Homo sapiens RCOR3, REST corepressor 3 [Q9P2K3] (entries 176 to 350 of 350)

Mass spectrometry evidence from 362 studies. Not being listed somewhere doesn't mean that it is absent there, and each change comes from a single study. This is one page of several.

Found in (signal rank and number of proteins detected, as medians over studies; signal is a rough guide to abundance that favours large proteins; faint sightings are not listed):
induced neurons — rank 4400 of 7800 (2 studies, 3100 to 5700)
MCF10A cells — rank 4300 of 7400 (3 studies, 4000 to 4700)
Ishikawa cells — rank 4100 of 6800 (1 study)
ovarian tumor — rank 4500 of 8100 (2 studies, 4300 to 4800)
HMy2.C1R cells — rank 4400 of 7700 (1 study)
brain endothelial cells — rank 4700 of 8500 (1 study)
dermal fibroblasts — rank 3900 of 5900 (1 study)
lung endothelial cells — rank 4700 of 8500 (1 study)
MDA-MB-231 cells — rank 4300 of 7000 (9 studies, middle half 3700 to 5000)
prostate cancer organoids — rank 4300 of 7100 (1 study)
OV231 cells — rank 4300 of 7200 (1 study)
T-REx-293 cells — rank 4800 of 8900 (1 study)
HAP1 cells — rank 4400 of 7600 (5 studies, 3700 to 4900)
HUVEC — rank 4800 of 8900 (2 studies, 4400 to 5200)
CD8+ CAR-T cells — rank 4100 of 6400 (1 study)
cardiac organoids — rank 4200 of 6600 (1 study)
A549-ACE2 cells — rank 4100 of 6300 (1 study)
MDA-MB-231-LM2 cells — rank 3800 of 5600 (1 study)
iPSC-derived cardiac cells — rank 4300 of 6800 (1 study)
melanoma — rank 4400 of 7400 (2 studies, 4200 to 4700)
HL-60 cells — rank 4000 of 5900 (1 study)
iPSC-derived astrocytes — rank 4300 of 6800 (2 studies, 3900 to 4700)
SIG-M5 cells — rank 4000 of 5800 (1 study)
ME-1 cells — rank 3900 of 5800 (1 study)
iPSC-derived astrocytes (Homo sapiens with JC polyomavirus) — rank 4500 of 7600 (1 study)
Huh7 cells (Homo sapiens with MERS coronavirus) — rank 4300 of 6900 (1 study)
HT-1080 cells — rank 4900 of 8900 (1 study)
Caco-2 cells — rank 4500 of 7400 (1 study)
Calu-3 cells (Homo sapiens with Severe acute respiratory syndrome coronavirus 2) — rank 4500 of 7400 (3 studies, 3900 to 4800)
SET-2 cells — rank 4000 of 5900 (1 study)
BJ-5ta cells — rank 4200 of 6400 (1 study)
kidney endothelial cells — rank 4900 of 8500 (1 study)
foreskin fibroblasts — rank 5000 of 9000 (1 study)
A549-ACE2 cells (Homo sapiens with Severe acute respiratory syndrome coronavirus 2) — rank 4200 of 6300 (1 study)
liver endothelial cells — rank 4900 of 8400 (1 study)
induced pluripotent stem cells — rank 5200 of 9600 (2 studies, 4500 to 6000)
D283 Med cells — rank 5300 of 9600 (1 study)
SKM-1 cells — rank 4200 of 6000 (1 study)
HCT116 cells — rank 4900 of 8300 (5 studies, 4300 to 7300)
iPSC-derived neurons — rank 4700 of 7500 (4 studies, 4200 to 5300)
MEL202 R625G-DEG cells — rank 4800 of 7900 (1 study)
lung — rank 5300 of 9800 (2 studies, 5300 to 5400)
colorectal tumor — rank 5400 of 10000 (1 study)
aortic endothelial cells — rank 5000 of 8600 (1 study)
Hep3B2.1-7 cells — rank 4400 of 6600 (1 study)
KBM-7 cells — rank 4800 of 7500 (1 study)
SW1463 cells — rank 5100 of 8600 (1 study)
H441 cells — rank 4800 of 7600 (1 study)
embryoid bodies — rank 4700 of 7200 (1 study)
LPS141 cells — rank 4500 of 6600 (1 study)
HEK293 Flp-In cells — rank 5100 of 8400 (1 study)
U1 cells (Homo sapiens with Human immunodeficiency virus 1) — rank 4500 of 6400 (1 study)
OV81.2 cells — rank 4700 of 7200 (1 study)
KYSE-270 cells — rank 5100 of 8300 (1 study)
KM12 cells — rank 4600 of 6700 (1 study)
SNU-423 cells — rank 4600 of 6600 (1 study)
exocrine pancreas — rank 4700 of 6700 (1 study)
glioblastoma cells — rank 5300 of 8700 (2 studies, 3600 to 7000)
SNU-C5 cells — rank 5200 of 8000 (1 study)
SNU-C5 cells (Homo sapiens with Escherichia coli) — rank 5600 of 9100 (1 study)
pancreatic tumor — rank 5300 of 8200 (2 studies, 5000 to 5600)
A-498 cells — rank 5000 of 7400 (1 study)
valve interstitial cells — rank 5100 of 7600 (1 study)
Flp-In 293 cells — rank 5200 of 7700 (1 study)
gastric cancer cell lines — rank 5200 of 7500 (1 study)
kidney tubular epithelial cells — rank 5700 of 9200 (1 study)
SU.86.86 cells — rank 5300 of 7900 (1 study)
COR-L24 cells — rank 5800 of 8500 (1 study)
prefrontal cortex — rank 5800 of 8500 (1 study)
iPSC-derived macrophages — rank 6100 of 9100 (1 study)
LS180 cells — rank 6900 of 11000 (1 study)

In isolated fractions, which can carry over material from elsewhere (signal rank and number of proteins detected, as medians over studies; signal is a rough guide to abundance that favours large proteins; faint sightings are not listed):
HEK293F cells, nucleus — rank 1000 of 5100 (1 study)
Huh7 cells, nucleus — rank 1200 of 4200 (1 study)
fibroblasts, nucleus — rank 1600 of 6600 (1 study)
fibroblasts, nucleus (Homo sapiens with Murine respirovirus) — rank 1700 of 6600 (1 study)

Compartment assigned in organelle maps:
nucleus — NCI-H1568 cells, NCI-H1975 cells, NCI-H2009 cells, NCI-H727 cells, Flp-In 293 cells, U2OS cells, HEK293 cells
nucleosol — HCC827 cells, MCF7 cells, NCI-H322 cells

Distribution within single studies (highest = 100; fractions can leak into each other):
HCC1187 cells 100, HCC1569 cells 94, SK-BR-3 cells 78, HCC70 cells 65, down to BT-549 cells 42
T47D cells 100, BT-20 cells 76, HCC1419 cells 66, MDA-MB-157 cells 65, down to CAL-51 cells 53
MDA-MB-453 cells 100, HCC1599 cells 80, HCC2157 cells 79, MDA-MB-468 cells 73, down to BT-549 cells 52
embryoid bodies 100, foreskin fibroblasts 68, embryonic stem cells 56
COG-LL-394h cells 100, HPB-ALL cells 83, COG-LL-402h cells 80, SUP-B15 cells 80, down to MHH-CALL-2 cells 38
TT cells 100, KYSE-270 cells 50, SU.86.86 cells 38, COR-L24 cells 36
Jurkat cells 100, SK-N-AS cells 90, HEK293T cells 59, CAL-33 cells 48
Huh7 cells 100, PH5CH hepatocytes 91, HuH-6 cells 89, HepG2 cells 83, down to PLC/PRF/5 cells 47
K562 cells 100, Jurkat cells 85, LPS141 cells 74, SK-MEL-2 cells 61, down to BLM cells 47
PH5CM-LTb1 cells 100, Huh7 cells 94, PH5CH-LTm cells 94, PH5CH cells 85, down to PLC/PRF/5 cells 44
fractions of neural stem cells: nucleus 100, whole 26, cytosol 16
fractions of HEK293T cells: whole 100, microsomes 72, REEP5-positive ER membrane vesicles 46

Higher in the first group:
cortical organoids (IDMA medium) vs undifferentiated iPSCs, in 10-week cortical organoids differentiated from human induced pluripotent stem cells vs human induced pluripotent stem cells (UCLiOO017-A-1 line): 1.9x (n=3)
14 days of differentiation (PBS) vs undifferentiated, in human neural stem cells differentiated in culture for 14 days vs human neural stem cells in culture: 1.5x (n=3)
embryoid bodies vs iPSCs, in embryoid bodies differentiated from human hi12 iPSCs vs human hi12 induced pluripotent stem cells: 1.6x (n=3)
embryoid body differentiation vs undifferentiated stem cells, in embryoid bodies differentiated from human H9 embryonic stem cells vs human H9 embryonic stem cells: 1.6x (n=3)
STIL vs FOXJ1-negative epithelium, in laser-microdissected epithelial cells from human fallopian tube lesions and high-grade serous carcinoma: 1.5x (n=8)
chronic heat stress 39 °C for 4 days vs 37 °C, Hsp90α knockout, in human HEK293T cells: 1.7x (n=3)
day 4 vs day 0 of neuronal differentiation, in H9 human embryonic stem cells differentiating into induced neurons by NGN2 induction: 1.5x (n=2)
day 6 vs day 0 of neuronal differentiation, in H9 human embryonic stem cells differentiating into induced neurons by NGN2 induction: 1.9x (n=2)
day 8 vs day 0 of neuronal differentiation, in H9 human embryonic stem cells differentiating into induced neurons by NGN2 induction: 1.7x (n=2)
day 10 vs day 0 of neuronal differentiation, in H9 human embryonic stem cells differentiating into induced neurons by NGN2 induction: 1.8x (n=2)
day 12 vs day 0 of neuronal differentiation, in H9 human embryonic stem cells differentiating into induced neurons by NGN2 induction: 2x (n=2)
day 7 of neuronal induction vs undifferentiated iPSCs, in human iPSC-derived cells carrying doxycycline-inducible NGN2, cultured feeder-free: 2.2x (n=3)
day 14 of neuronal induction vs undifferentiated iPSCs, in human iPSC-derived cells carrying doxycycline-inducible NGN2, cultured feeder-free: 1.7x (n=3)
day 4 of differentiation vs day 0 iPSCs, in human Ff-I01 iPSCs differentiated into hepatocyte-like cells in 2D culture: 2.3x (n=2)
day 7 of differentiation vs day 0 iPSCs, in human Ff-I01 iPSCs differentiated into hepatocyte-like cells in 2D culture: 2.7x (n=3)
day 9 of differentiation vs day 0 iPSCs, in human Ff-I01 iPSCs differentiated into hepatocyte-like cells in 2D culture: 2.6x (n=3)
day 11 of differentiation vs day 0 iPSCs, in human Ff-I01 iPSCs differentiated into hepatocyte-like cells in 2D culture: 2.3x (n=3)
day 13 of differentiation vs day 0 iPSCs, in human Ff-I01 iPSCs differentiated into hepatocyte-like cells in 2D culture: 1.9x (n=3)
large cell neuroendocrine carcinoma vs adenocarcinoma, in early-stage non-small cell lung cancer tumours: 1.5x (n=10)
doxycycline-induced EWSR1-FLI1 knockdown vs untreated, in human RD-ES Ewing sarcoma cells with doxycycline-inducible EWSR1-FLI1 shRNA: 1.5x (n=3)

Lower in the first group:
osteogenic induction for 14 days vs growth medium (day 0), mock control cells, in human ASC/TERT1 adipose-derived mesenchymal stem cells carrying an empty vector: 2.6x (n=3)
EBV infection (2 days) vs uninfected, in primary B cells isolated from human peripheral blood and cultured: 1.3x (n=3)
EBV infection (4 days) vs uninfected, in primary B cells isolated from human peripheral blood and cultured: 1.3x (n=3)
conversion into adipocyte-like cells vs non-converted fibroblasts, in normal human dermal fibroblasts cultured in vitro: 3.2x (n=6)
NCGC-6782 (1 µM, 24 h) vs DMSO, in human HT-1080 cells: 1.7x (n=4)
DMAG-17 (3 days) vs untreated, in proliferative early-passage human IMR90 lung fibroblasts: 1.6x (n=3)
heat shock (0 h recovery) vs mock shock, in NP-40-soluble proteins of human K562 cells: 1.8x (n=3)
heat shock (1 h recovery) vs mock shock, in NP-40-soluble proteins of human K562 cells: 1.5x (n=3)
imatinib-resistant ImR vs parental K562, both drug-free, in human K562 chronic myeloid leukemia cells and their imatinib-resistant derivative ImR: 1.4x (n=4)
STARD7 shRNA knockdown vs control shRNA, in human MCF7 breast cancer cells: 1.7x (n=3)
palbociclib (7 days) vs DMSO, in serum-containing medium, in human MDA-MB-231 breast cancer cells: 1.8x (n=2)
palbociclib (7 days) vs DMSO, serum-free medium for the last 24 h, in human MDA-MB-231 breast cancer cells: 1.8x (n=3)
wheldone (1 µM, 24 h) vs DMSO, in human OVCAR3 ovarian cancer cells: 1.5x (n=3)
JWJ-01-306 (5 days) vs DMSO, in human pancreatic ductal adenocarcinoma cells: 1.5x (n=3)
day 59 duct-like organoids vs day 13 pancreatic progenitors, in pancreatic cells differentiated in vitro from human embryonic stem cell line HUES8: 1.4x (n=3)
48 h after enzymatic dissociation vs undissociated monolayer, in human induced pluripotent stem cell-derived retinal pigment epithelium monolayers: 1.3x (n=3)
palbociclib alone (enlarged) vs palbociclib plus Torin1 for 6 days, in human RPE1 cells arrested in G1 with palbociclib: 1.8x (n=3)
10 µM TBBPA vs DMSO (8 days), in in vitro differentiated human SGBS adipocytes: 1.8x (n=4)
10-fold excess cysteine vs complete medium (24 h), in human SKBR3 cells: 1.8x (n=3)
Semliki Forest virus infection vs mock, in human THP-1 cells: 1.8x (n=4)
PMA-differentiated M0 macrophages vs undifferentiated THP-1 monocytes, in PMA-differentiated human THP-1 macrophages vs human THP-1 cells: 1.9x (n=3)
aging vs control, in human WI-38 fibroblast cells: 1.8x

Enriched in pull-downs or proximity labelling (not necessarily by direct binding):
HDAC1-FLAG pull-down vs control pull-down, in anti-FLAG pull-downs from human HAP1 cells: quantified only in HDAC1-FLAG (n=3)
GSE1-V5 pull-down vs untagged control pull-down, both etoposide-treated, in anti-V5 pull-downs from human HAP1 cells: quantified only in GSE1-V5 etoposide (n=3)
GFP-NRBP1 pull-down vs wild-type cells (no GFP), untreated, in anti-GFP pull-downs from human HEK293 cells: 3.4x (n=5, technical repeats)
BirA*-LSD1 pull-down vs BirA*-NLS, in streptavidin pull-downs from human HEK293T cells transiently expressing BirA* fusion proteins: 220x (n=3)
HDAC1-BirA* pull-down vs BirA*-NLS, in streptavidin pull-downs from human HEK293T cells transiently expressing BirA* fusion proteins: 68x (n=3)
BirA*-CoREST1 pull-down vs BirA*-NLS, in streptavidin pull-downs from human HEK293T cells transiently expressing BirA* fusion proteins: 20x (n=3)
BirA*-PHF21A pull-down vs BirA*-NLS, in streptavidin pull-downs from human HEK293T cells transiently expressing BirA* fusion proteins: 480x (n=3)
VPS72 antibody IP vs GFP antibody IP, in native mononucleosome chromatin immunoprecipitates from human HEK293T cells: quantified only in VPS72 IP (n=2)
StcE E447D pull-down vs unenriched lysate, in StcE E447D mucin pull-downs from human K562 leukemia cell lysate vs human K562 leukemia cell lysate: 8.8x (n=3)
GFP-LSD1 pull-down vs control pull-down, in anti-GFP pull-downs from nuclear extracts of human K562 cells: 5700x (n=3)
IRF9-TurboID vs TurboID-GFP, both with IFN-α2 for 20 min, in streptavidin pull-downs of biotinylated proteins from human MRC-5/hTERT lung fibroblasts expressing TurboID fusions: quantified only in IRF9 20 min (n=3)
IRF9-TurboID vs TurboID-GFP, both with IFN-α2 for 120 min, in streptavidin pull-downs of biotinylated proteins from human MRC-5/hTERT lung fibroblasts expressing TurboID fusions: quantified only in IRF9 120 min (n=3)
C/EBPα p42-BirA vs BirA alone, in neutravidin pull-downs of biotinylated proteins from human NB4 cells expressing BirA ligase: 4x (n=8)
C/EBPα p30-BirA vs BirA alone, in neutravidin pull-downs of biotinylated proteins from human NB4 cells expressing BirA ligase: 3.6x (n=4)
HA-NPHP4 wild-type pull-down vs HA-GFP alone, in anti-HA pull-downs from human SK-N-BE2 neuroblastoma cells expressing HA-tagged proteins: quantified only in NPHP4 WT (n=4)
HA-NPHP4 S862N pull-down vs HA-GFP alone, in anti-HA pull-downs from human SK-N-BE2 neuroblastoma cells expressing HA-tagged proteins: quantified only in NPHP4 S862N (n=4)
anti-SUMO2/3 IP vs control IgG IP, in wild-type cells, in immunoprecipitates from human U2OS cells: quantified only in WT SUMO2/3 IP (n=3)
anti-SUMO2/3 IP vs control IgG IP, in SENP3 knockout cells, in immunoprecipitates from human U2OS cells: quantified only in KO SUMO2/3 IP (n=3)
TRF2 ChIP vs IgG ChIP, in anti-telomere-factor ChIP pull-downs of crosslinked chromatin from human U2OS cells: quantified only in TRF2 ChIP (n=4)
TRF2 ChIP vs IgG ChIP, in anti-TRF2 ChIP from crosslinked human U2OS cells vs anti-IgG ChIP from crosslinked human U2OS cells: quantified only in TRF2 ChIP (n=4)
TurboID-Δ133p53β pull-down vs TurboID alone, in streptavidin pull-downs from human U2OS Flp-In T-REx cells expressing TurboID fusions, induced with tetracycline for 24 h: 3x (n=3)
MCL1 pull-down vs control IgG, in control siRNA cells, in immunoprecipitates from human U2OS cells: quantified only in MCL1 IP, control siRNA (n=3)
MCL1 pull-down vs control IgG, in HUWE1 siRNA cells, in immunoprecipitates from human U2OS cells: quantified only in MCL1 IP, HUWE1 knockdown (n=3)
SUMO2/3 pull-down vs IgG control pull-down, vehicle-treated, in RIME chromatin pull-downs from human VCaP cells: quantified only in SUMO DMSO vehicle (n=3)

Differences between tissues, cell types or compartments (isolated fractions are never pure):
nucleus vs cytosol, resting cells, in Homo sapiens CD4+ T cells: 4x higher (n=3)
nuclear vs cytoplasmic fraction, mock-infected, in Homo sapiens foreskin fibroblasts: 12x higher (n=3)
nuclear fraction vs cytoplasmic fraction, in Homo sapiens HEK293F cells: quantified only in nucleus input (n=4)
microsomes vs cell lysate, in human HEK293T cells expressing cleavable epitope-tagged REEP5: 1.5x lower (n=3)
HLE cells vs PH5CH hepatocytes, in Homo sapiens: 1.7x lower (n=3)
nucleus vs whole cell input, in human neural stem cells: 3.8x higher (n=4)
nucleus vs cytosol, in human neural stem cells: 6x higher (n=4)
hSYN1::dTomato+ neurons vs SOX2::EGFP+ progenitors at day 40, in Homo sapiens: 1.4x higher (n=3)
islets vs exocrine tissue, non-pregnant, in Homo sapiens: 1.6x higher (n=6)
PC3 vs 22RV1 cells, both vehicle controls in full medium, in Homo sapiens: 1.7x lower (n=2)

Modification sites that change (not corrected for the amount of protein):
S156 phosphorylation (Q9P2K3): hypoxia and glucose deprivation vs normoxia and glucose-replete, in human 5637 bladder cancer cells: quantified only in 5637 normoxia (n=3)
S156 phosphorylation (Q9P2K3): 2 µM rosiglitazone vs solvent control, in differentiated human SGBS adipocytes at day 12: 2.4x lower (n=4)
S156 phosphorylation (Q9P2K3): differentiated adipocytes (solvent) vs preadipocytes, in differentiated human SGBS adipocytes at day 12 vs human SGBS preadipocytes: 2.2x lower (n=4)
S156 phosphorylation (Q9P2K3): LB-100 (4 µM, 12 h) vs untreated, in human SW-480 colorectal adenocarcinoma cells: 1.6x lower (n=4)
S234 phosphorylation (Q9P2K3): 10% serum (10 min) vs untreated, in human BT-474 cells: 2.2x lower (n=4)
S234 phosphorylation (Q9P2K3): 10% serum (10 min) vs untreated, in human ML-1 cells: 46x lower (n=4)
S372 and/or S375 and/or T376 phosphorylation (Q9P2K3): 10 µM L41 (72 h) vs untreated, in human U251 glioblastoma cells: 1.9x lower (n=4)
S372 and/or S375 and/or T376 phosphorylation (Q9P2K3): 10 µM ALGERNON (72 h) vs untreated, in human U251 glioblastoma cells: 1.9x lower (n=4)
S375 phosphorylation (Q9P2K3): 10% serum (10 min) vs untreated, in human DLD-1 cells: 92x lower (n=4)
T376 phosphorylation (Q9P2K3): MRTX1257 (24 h) vs DMSO, in human MIA PaCa-2 pancreatic cancer cells: 1.4x higher (n=4)